# Oryza sativa Os05g0413400 (isopentenyl-diphosphate Delta-isomerase)

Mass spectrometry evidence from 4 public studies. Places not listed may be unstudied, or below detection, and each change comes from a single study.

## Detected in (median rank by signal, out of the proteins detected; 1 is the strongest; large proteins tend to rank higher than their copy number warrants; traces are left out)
- leaf; no. 2400 of 6800 (2 studies, 2400 to 2500)
- shoot (Oryza sativa with Rhizoctonia solani); no. 2700 of 4300 (1 study)
- shoot; no. 2700 of 4300 (1 study)
- seed; no. 4000 of 6000 (1 study)